# Pdlim7 (PDZ and LIM domain protein 7) in Rattus norvegicus

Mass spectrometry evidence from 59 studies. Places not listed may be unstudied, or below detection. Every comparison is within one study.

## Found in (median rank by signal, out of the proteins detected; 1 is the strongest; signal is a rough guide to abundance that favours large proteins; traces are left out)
skeletal muscle  rank 84 of 2600 (2 studies, 65 to 100)
tibialis anterior muscle  rank 48 of 640 (1 study)
plantaris muscle  rank 68 of 1100 (1 study)
muscle  rank 120 of 1400 (1 study)
colon  rank 160 of 1800 (1 study)
bone marrow mesenchymal stromal cells  rank 600 of 7300 (1 study)
astrocytes  rank 500 of 3700 (1 study)
spleen  rank 440 of 2600 (1 study)
gastrocnemius muscle  rank 200 of 400 (1 study)
lung  rank 720 of 5100 (3 studies, 640 to 980)
cardiomyocyte-neuron co-culture  rank 660 of 2500 (1 study)
prostate  rank 860 of 3900 (1 study)
heart primordium  rank 1300 of 7200 (1 study)
biotube graft  rank 610 of 1600 (1 study)
cardiac fibroblasts  rank 860 of 2800 (1 study)
NR8383 cells  rank 980 of 3600 (2 studies, 700 to 1300)
primitive heart tube  rank 1500 of 7100 (1 study)
glomerulus  rank 1500 of 6200 (1 study)
INS-1E cells  rank 1700 of 6300 (2 studies, 1200 to 2200)
kidney  rank 1700 of 6200 (4 studies, 1100 to 2500)
heart  rank 1200 of 3200 (10 studies, middle half 1000 to 1300)
C6 cells  rank 820 of 1300 (1 study)
atrial cardiomyocytes  rank 1600 of 4400 (1 study)
blood  rank 900 of 1400 (1 study)
heart left ventricle  rank 1500 of 3300 (4 studies, 940 to 2200)
INS-1 832/13 cells  rank 1500 of 3200 (1 study)
RCS cells  rank 1500 of 3400 (1 study)
cardiomyocytes  rank 1800 of 4000 (3 studies, 1300 to 2100)
heart ventricle  rank 1400 of 2100 (1 study)
cochlea  rank 1400 of 2000 (1 study)
testis  rank 2100 of 4200 (2 studies, 1400 to 2700)
kidney tubules  rank 2600 of 5900 (1 study)
R28 cells  rank 2300 of 4200 (1 study)
submandibular gland  rank 2400 of 4700 (1 study)
INS-1 cells  rank 2800 of 5000 (1 study)
Sertoli cells  rank 2700 of 4400 (1 study)
left atrium  rank 3000 of 5600 (1 study)
lateral septum  rank 2500 of 3800 (1 study)
PC12 cells  rank 2600 of 3900 (1 study)
right atrium  rank 3200 of 5700 (1 study)
trigeminal ganglion  rank 3100 of 4800 (1 study)
liver  rank 3100 of 4900 (2 studies, 1600 to 4600)
neurointermediate lobe of pituitary  rank 4400 of 7400 (2 studies, 4300 to 4500)
spinal cord  rank 4300 of 7100 (1 study)

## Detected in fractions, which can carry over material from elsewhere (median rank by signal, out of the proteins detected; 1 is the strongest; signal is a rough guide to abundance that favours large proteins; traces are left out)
INS-1E cells, nucleus  rank 470 of 9300 (1 study)
INS-1E cells, membranes  rank 2600 of 9300 (1 study)

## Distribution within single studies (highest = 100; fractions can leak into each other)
skeletal muscle 100, spleen 7, heart 5, lung 5, down to liver 1
skeletal muscle 100, lung 6, kidney 2, testis 1
fractions of INS-1E cells: nucleus 100, whole 8, membranes 7, cytoplasm 1

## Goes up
membrane-enriched fraction of rat L6 myoblast cell line differentiated into myotubes | 1 day of differentiation vs undifferentiated myoblasts | 1.3x (n=3)
neonatal rat ventricular myocytes in culture | Tbx18 transduction vs GFP transduction | 2.5x (n=5)

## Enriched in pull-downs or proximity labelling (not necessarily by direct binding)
streptavidin pull-downs of biotinylated proteins from neonatal rat ventricular cardiomyocytes expressing BioID2 | Cypher-BioID2 pull-down vs BioID2 alone | 25x (n=3)

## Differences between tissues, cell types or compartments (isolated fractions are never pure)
Rattus norvegicus | cardiac fibroblasts vs cardiomyocytes | 3.6x higher (n=3)
femoral bone tissue of rats | defect callus with scaffold vs contralateral bone, diabetic rats, 21 days | 1.4x higher (n=4)
Rattus norvegicus INS-1E cells | cytoplasm vs total lysate | 11x lower (n=3)
Rattus norvegicus INS-1E cells | membrane fraction vs total lysate | 1.6x lower (n=3)
Rattus norvegicus INS-1E cells | nucleus vs total lysate | 11x higher (n=3)
Rattus norvegicus | kidney vs lung | 2.5x lower (n=8, technical repeats)
Rattus norvegicus | tubules vs glomeruli, after ex vivo perifusion | 2.9x lower (n=3)
heart tissue of rats | left atrium vs left ventricle | 2.2x higher (n=3)
Rattus norvegicus | lung vs kidney | 3.2x higher (n=4)
Rattus norvegicus | skeletal muscle vs heart | 26x higher (n=8, technical repeats)
Rattus norvegicus | leg muscle vs kidney | 67x higher (n=4)

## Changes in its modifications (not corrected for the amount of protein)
S111 phosphorylation (Q9Z1Z9): kidney of Wistar rats | cyclosporine A (3 days) vs saline vehicle | 1.4x lower (n=4)